# Protein changes 24 hours after dexamethasone induction of Multicilin in Xenopus laevis A6-MCI kidney cells (1 to 197 of 395)

In A6-MCI frog kidney epithelial cells, dexamethasone switches on Multicilin. This starts the multiciliated cell program, in which hundreds of centrioles are built on deuterosomes before motile cilia grow. Cells 24 hours into dexamethasone treatment are compared with uninduced cells.

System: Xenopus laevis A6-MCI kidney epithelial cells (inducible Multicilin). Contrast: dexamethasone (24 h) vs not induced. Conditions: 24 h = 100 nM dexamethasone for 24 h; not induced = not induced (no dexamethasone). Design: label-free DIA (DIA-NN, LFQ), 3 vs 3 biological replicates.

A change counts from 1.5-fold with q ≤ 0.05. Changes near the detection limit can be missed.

Of 5835 proteins tested, 292 were higher and 103 lower in “24 h” than in “not induced”.

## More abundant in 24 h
• odad4, Outer dynein arm-docking complex subunit 4 [27×, 3/3 agree]
• tcp11l2.L, T-complex protein 11-like protein 2 isoform X1 [7×, 3/3 agree]
• olfm4.L, Olfactomedin 4 L homeolog precursor [6×, 3/3 agree]
• cdk1-a, Cyclin-dependent kinase 1-A [5.2×, 3/3 agree]
• slc5a6.L, Sodium-dependent multivitamin transporter isoform X1 [5.1×, 3/3 agree]
• ccdc61.L, Centrosomal protein CCDC61 [5×, 3/3 agree]
• LOC108702042, Tyrosine-protein kinase [4.9×, 3/3 agree]
• dnai1.L, Dynein, axonemal, intermediate chain 1 L homeolog isoform X1 [4.6×, 3/3 agree]
• gjc1.L, Gap junction protein [4.5×, 3/3 agree]
• ttc26.L, Intraflagellar transport protein 56 [4.3×, 3/3 agree]
• LOC108705079, Glutathione hydrolase 6 [4.2×, 3/3 agree]
• ulk4.L, Serine/threonine-protein kinase ULK4 isoform X1 [4.2×, 3/3 agree]
• glul-like.1.S, Glutamine synthetase [4.1×, 3/3 agree]
• LOC108715441, Transmembrane protein 231 [3.9×, 3/3 agree]
• nme7.L, Nucleoside diphosphate kinase 7 [3.7×, 3/3 agree]
• cdk7, Cyclin-dependent kinase 7 [3.5×, 3/3 agree]
• unc119b-b, Protein unc-119 homolog B-B [3.4×, 3/3 agree]
• slc7a3.L, Solute carrier family 7 member 3 L homeolog isoform X1 [3.2×, 3/3 agree]
• rsph9.L, Radial spoke head protein 9 homolog [3.1×, 3/3 agree]
• ift74.S, Intraflagellar transport protein 74 homolog [3.1×, 3/3 agree]
• kpna2.L, Importin subunit alpha [3×, 3/3 agree]
• ift27.L, Intraflagellar transport 27 L homeolog isoform X1 [3×, 3/3 agree]
• rhpn2-b, Rhophilin-2-B [2.9×, 3/3 agree]
• mthfd2.L, methenyltetrahydrofolate cyclohydrolase [2.9×, 3/3 agree]
• rarres1.L, Retinoic acid receptor responder (Tazarotene induced) 1 L homeolog isoform X1 [2.9×, 3/3 agree]
• cfap20, Cilia- and flagella-associated protein 20 [2.8×, 3/3 agree]
• itgb4.L, Integrin beta [2.8×, 3/3 agree]
• igfbp1.S, Insulin-like growth factor-binding protein 1 [2.8×, 3/3 agree]
• slc29a2.L, Solute carrier family 29 (Equilibrative nucleoside transporter), member 2 L homeolog isoform X1 [2.7×, 3/3 agree]
• anxa13.L, Annexin [2.7×, 3/3 agree]
• caps2.L, Calcyphosin-2 [2.6×, 3/3 agree]
• ift140.L, Intraflagellar transport protein 140 homolog [2.6×, 3/3 agree]
• kpna2.S, Importin subunit alpha [2.6×, 3/3 agree]
• slc1a5.L, Amino acid transporter [2.5×, 3/3 agree]
• slc1a5.S, Amino acid transporter [2.5×, 3/3 agree]
• LOC108717227, Cytochrome P450 2K4 [2.5×, 3/3 agree]
• slc25a22l.L, Mitochondrial glutamate carrier 1 [2.5×, 2/2 agree]
• LOC108706710, Ankyrin-2 isoform X1 [2.5×, 3/3 agree]
• itgb4.S, Integrin beta [2.5×, 3/3 agree]
• ift88.S, Intraflagellar transport protein 88 homolog [2.5×, 3/3 agree]
• ift46.S, Intraflagellar transport protein 46 homolog [2.5×, 3/3 agree]
• hkdc1.S, hexokinase [2.4×, 3/3 agree]
• txlna.L, Alpha-taxilin isoform X1 [2.4×, 3/3 agree]
• dync2h1.L, Cytoplasmic dynein 2 heavy chain 1 isoform X1 [2.4×, 3/3 agree]
• egfr.L, Receptor protein-tyrosine kinase [2.4×, 3/3 agree]
• slc3a2.L, MGC53951 protein [2.4×, 3/3 agree]
• wdr35.S, WD repeat-containing protein 35 [2.4×, 3/3 agree]
• LOC108697068, Phospholipase A2 inhibitor subunit gamma B [2.3×, 3/3 agree]
• rpl21.L, 60S ribosomal protein L21 [2.3×, 3/3 agree]
• ift81.L, Intraflagellar transport protein 81 homolog isoform X1 [2.3×, 3/3 agree]
• hapln3.S, Hyaluronan and proteoglycan link protein 3 [2.2×, 3/3 agree]
• dnaaf5, Dynein axonemal assembly factor 5 [2.2×, 3/3 agree]
• cep131.L, Centrosomal protein of 131 kDa isoform X1 [2.2×, 3/3 agree]
• tbx2-a, T-box transcription factor TBX2-A [2.2×, 3/3 agree]
• LOC108703381, Mitochondrial import inner membrane translocase subunit TIM23 [2.2×, 3/3 agree]
• rpgr.S, X-linked retinitis pigmentosa GTPase regulator [2.2×, 3/3 agree]
• hspb11.L, Heat shock protein family B (Small) member 11 L homeolog [2.2×, 3/3 agree]
• ift172.L, Intraflagellar transport protein 172 homolog [2.1×, 3/3 agree]
• txndc9.L, Thioredoxin domain containing 9 L homeolog isoform X1 [2.1×, 3/3 agree]
• dpcd, Protein DPCD [2.1×, 3/3 agree]
• ift80.L, Intraflagellar transport protein 80 homolog [2.1×, 3/3 agree]
• rab34.L, Ras-related protein Rab-34 isoform X1 [2.1×, 3/3 agree]
• LOC108704164, CD109 antigen isoform X1 [2×, 3/3 agree]
• akap1.S, A-kinase anchor protein 1, mitochondrial [2×, 3/3 agree]
• XB5815362.S, Provisional ortholog of cytochrome P450, family 2, subfamily j, polypeptide 6 S homeolog isoform X1 [2×, 3/3 agree]
• dync2i2.L, Dynein 2 intermediate chain 2 L homeolog [2×, 3/3 agree]

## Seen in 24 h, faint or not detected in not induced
• trim29.L, MGC53484 protein [3/3 replicates]
• LOC100036845, LOC100036845 protein [3/3 replicates]
• plk1.L, Serine/threonine-protein kinase PLK [3/3 replicates]
• spata18a.L, Mitochondria-eating protein [3/3 replicates]
• cep76, Centrosomal protein of 76 kDa [3/3 replicates]
• ak7.S, Adenylate kinase 7 S homeolog isoform X1 [3/3 replicates]
• cfap100.L, Cilia- and flagella-associated protein 100 [3/3 replicates]
• LOC108715377, Dynein axonemal assembly factor 1 [3/3 replicates]
• LOC108719568, Thiosulfate sulfurtransferase [3/3 replicates]
• LOC108717099, Rootletin [3/3 replicates]
• wrap73.L, MGC85022 protein [3/3 replicates]
• dnali1, Axonemal dynein light intermediate polypeptide 1 [3/3 replicates]
• dnaaf6.L, Dynein assembly factor 6, axonemal [3/3 replicates]
• LOC121393044, Heat shock 70 kDa protein-like [3/3 replicates]
• spag6.L, MGC130870 protein [3/3 replicates]
• dnajb13.S, DnaJ heat shock protein family (Hsp40) member B13 S homeolog [3/3 replicates]
• aurka-a, Aurora kinase A-A [3/3 replicates]
• efhc2.L, EF-hand domain-containing family member C2 isoform X1 [3/3 replicates]
• cep95.L, Centrosomal protein 95kDa L homeolog [3/3 replicates]
• mdm1.L, Nuclear protein MDM1 [3/3 replicates]
• tsga10.L, Testis-specific gene 10 protein isoform X1 [3/3 replicates]
• rsph6a.L, Radial spoke head protein 6 homolog A [3/3 replicates]
• tekt4, Tektin-4 [3/3 replicates]
• pmfbp1.L, Polyamine-modulated factor 1-binding protein 1 isoform X1 [3/3 replicates]
• cetn4.L, Centrin 4 L homeolog [3/3 replicates]
• efhc1.L, EF-hand domain (C-terminal) containing 1 L homeolog [3/3 replicates]
• enkd1.L, Enkurin domain-containing protein 1 isoform X1 [3/3 replicates]
• cfap210.L, Coiled-coil domain-containing protein 173 [3/3 replicates]
• LOC121395681, IgGFc-binding protein-like isoform X1 [3/3 replicates]
• ccdc13.L, Coiled-coil domain-containing protein 13 isoform X1 [3/3 replicates]
• cep70.L, Centrosomal protein of 70 kDa [3/3 replicates]
• c9orf78.L, Chromosome 9 open reading frame 78 L homeolog [3/3 replicates]
• ttll5.L, Tubulin polyglutamylase TTLL5 [3/3 replicates]
• LOC108707797, Cilia- and flagella-associated protein 91 [3/3 replicates]
• casz1.S, Zinc finger protein castor homolog 1 isoform X1 [3/3 replicates]
• lrrc45.L, Leucine-rich repeat-containing protein 45 isoform X1 [3/3 replicates]
• cep78.L, Centrosomal protein of 78 kDa [3/3 replicates]
• pibf1.S, Progesterone immunomodulatory binding factor 1 S homeolog isoform X1 [3/3 replicates]
• lrguk.L, Leucine-rich repeat and guanylate kinase domain-containing protein [3/3 replicates]
• LOC108701257, Coiled-coil domain-containing protein 14 isoform X1 [3/3 replicates]
• cyp2j2.L, Cytochrome P450 family 2 subfamily J member 2 L homeolog [3/3 replicates]
• plk4.S, Serine/threonine-protein kinase PLK [3/3 replicates]
• rsph14.L, Radial spoke head 14 homolog [3/3 replicates]
• tekt1.L, Tektin [3/3 replicates]
• cep135.L, Centrosomal protein of 135 kDa [3/3 replicates]
• LOC108704211, Uncharacterized protein C16orf96 homolog isoform X1 [3/3 replicates]
• tctn1.L, Tectonic-1 [3/3 replicates]
• spata18a.S, Mitochondria-eating protein [3/3 replicates]
• cep120.L, Centrosomal protein 120kDa L homeolog isoform X1 [3/3 replicates]
• kif24.L, Kinesin-like protein KIF24 [3/3 replicates]
• wdr76, WD repeat-containing protein 76 [3/3 replicates]
• nme9, Thioredoxin domain-containing protein 6 [3/3 replicates]
• LOC108714094, Meckelin [3/3 replicates]
• dynlt2b.L, Dynein light chain Tctex-type protein 2B [3/3 replicates]
• LOC108718789, Kinesin-like protein KIF27 [3/3 replicates]
• mycbpap.L, MGC130930 protein [3/3 replicates]
• ccdc65.S, Dynein regulatory complex protein 1 [3/3 replicates]
• cby1.S, chibby homolog 1 S homeolog isoform X1 [3/3 replicates]
• LOC108700795, Leucine-rich repeat-containing protein 46 isoform X1 [3/3 replicates]
• poc1a, POC1 centriolar protein homolog A [3/3 replicates]
• noct.S, MGC85016 protein [3/3 replicates]
• LOC108701857, Sperm-associated antigen 16 protein isoform X1 [3/3 replicates]
• LOC108717174, Trichohyalin isoform X1 [3/3 replicates]
• slc5a3.L, Sodium/myo-inositol cotransporter [3/3 replicates]
• LOC108716080, Echinoderm microtubule-associated protein-like 6 isoform X1 [3/3 replicates]
• mapk15, Mitogen-activated protein kinase 15 [3/3 replicates]

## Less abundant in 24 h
• scd.L, Acyl-CoA desaturase [4.6×, 3/3 agree]
• LOC108705812, Serine protease [4.1×, 3/3 agree]
• LOC121402185, Interleukin-17 receptor E-like [4×, 3/3 agree]
• scd.S, MGC86272 protein [3.7×, 3/3 agree]
• igfbp5, Insulin-like growth factor-binding protein 5 [3.3×, 2/2 agree]
• sqstm1.L, MGC64432 protein [3.2×, 3/3 agree]
• rrm2b.S, MGC52676 protein [3.1×, 2/2 agree]
• acsbg2.S, Long-chain-fatty-acid--CoA ligase ACSBG2-like isoform X1 [3×, 2/2 agree]
• LOC108696922, Serine protease inhibitor swm-1 [3×, 3/3 agree]
• MGC52622, MGC52622 protein [2.9×, 3/3 agree]
• cttnbp2.L, Cortactin-binding protein 2 [2.7×, 3/3 agree]
• LOC414539, Kunitz-type serine protease inhibitor [2.7×, 3/3 agree]
• pcsk9.S, Proprotein convertase subtilisin/kexin type 9 [2.6×, 3/3 agree]
• parp14, Protein mono-ADP-ribosyltransferase PARP14 [2.6×, 3/3 agree]
• LOC108698037, Ras-related protein Rab-28 isoform X1 [2.6×, 2/2 agree]
• cxcl2.S, Multifunctional fusion protein [2.5×, 3/3 agree]
• lipg.S, Endothelial lipase [2.5×, 2/2 agree]
• thbs1.L, MGC64438 protein [2.5×, 3/3 agree]
• LOC108707914, Filamin A-interacting protein 1-like isoform X3 [2.5×, 3/3 agree]
• lipg.L, Endothelial lipase [2.5×, 3/3 agree]
• prss23.S, Serine protease 23 [2.4×, 2/2 agree]
• acaca.L, acetyl-CoA carboxylase [2.3×, 3/3 agree]
• n4bp3-a, NEDD4-binding protein 3-A [2.3×, 3/3 agree]
• scube1.S, Signal peptide, CUB and EGF-like domain-containing protein 1 isoform X1 [2.2×, 3/3 agree]
• pdcd4.L, Programmed cell death protein 4 [2.2×, 3/3 agree]
• myorg.S, Myogenesis-regulating glycosidase [2.1×, 3/3 agree]
• scpep1.L, Carboxypeptidase [2.1×, 3/3 agree]
• acsbg2, Long-chain-fatty-acid--CoA ligase ACSBG2 [2.1×, 3/3 agree]
• ar.L, Androgen receptor [2.1×, 3/3 agree]
• cxadr.L, Coxsackievirus and adenovirus receptor homolog isoform X1 [2.1×, 3/3 agree]
• tspan36.S, Tetraspanin [2.1×, 3/3 agree]
• nes.S, Tanabin isoform X1 [2×, 3/3 agree]
• LOC108705403, Anthrax toxin receptor [2×, 3/3 agree]
• fads1.S, Acyl-CoA (8-3)-desaturase [2×, 3/3 agree]
• XB22169600.L, Uncharacterized protein XB22169600.L [2×, 3/3 agree]
• nes.L, Tanabin-like [1.9×, 3/3 agree]
• cic.L, protein capicua homolog isoform X1 [1.9×, 3/3 agree]
• epcam.S, Epithelial cell adhesion molecule S homeolog [1.9×, 3/3 agree]
• pdcd4.S, Programmed cell death protein 4 [1.9×, 3/3 agree]
• irf7.L, Interferon regulatory factor 3 [1.9×, 3/3 agree]
• LOC108695500, Uncharacterized protein LOC108695500 [1.9×, 3/3 agree]
• LOC108716941, TRAF-type zinc finger domain-containing protein 1 [1.9×, 3/3 agree]
• LOC108701610, C-Jun-amino-terminal kinase-interacting protein 3 isoform X1 [1.8×, 3/3 agree]
• bmp7.1.L, Bmp7 protein [1.8×, 3/3 agree]
• rbpms.L, RNA binding protein with multiple splicing L homeolog isoform X1 [1.8×, 3/3 agree]
• LOC108706811, Signal-transducing adaptor protein 2 [1.8×, 3/3 agree]
• cd63.L, Tetraspanin [1.8×, 3/3 agree]
• palld.L, Palladin isoform X1 [1.8×, 3/3 agree]
• cyp51a1.S, Cytochrome P450 family 51 subfamily A member 1 S homeolog [1.8×, 3/3 agree]
• cdc42ep4.S, MGC81381 protein [1.8×, 3/3 agree]
• ssh1.L, protein-serine/threonine phosphatase [1.8×, 3/3 agree]
• ywhaz, 14-3-3 protein zeta [1.8×, 3/3 agree]
• fgfbp1.L, Fibroblast growth factor-binding protein 1 [1.8×, 3/3 agree]
• timp-1.S, Metalloproteinase inhibitor 1 [1.8×, 3/3 agree]
• f3.S, Tissue factor [1.8×, 3/3 agree]
• LOC108711345, Proprotein convertase subtilisin/kexin type 5 isoform X1 [1.8×, 3/3 agree]
• atp6ap2.S, Renin receptor [1.8×, 2/2 agree]
• LOC108718208, Alpha-1,4-N-acetylglucosaminyltransferase [1.7×, 3/3 agree]
• aplp2.L, Amyloid beta (A4) precursor-like protein 2 L homeolog isoform X1 [1.7×, 3/3 agree]
• lipa.L, Lipase [1.7×, 3/3 agree]
• XB5740125.L, LOC496019 protein [1.7×, 3/3 agree]
• plscr2.S, Phospholipid scramblase [1.7×, 3/3 agree]
• tfe3.S, LOC495043 protein [1.7×, 3/3 agree]
• sh3bp4-b, SH3 domain-binding protein 4-B [1.7×, 3/3 agree]
• slc23a2.S, Solute carrier family 23 member 2 [1.7×, 3/3 agree]

Besides rising ciliary transport and axonemal proteins, mitotic kinases CDK1 and PLK1 and the CDK-activating kinase CDK7 go up; centriole amplification in multiciliated cells is known to borrow this mitotic machinery even though the cells do not divide. Lipogenic enzymes, including stearoyl-CoA desaturase, acetyl-CoA carboxylase and ACSBG2, are lower, as is the androgen receptor.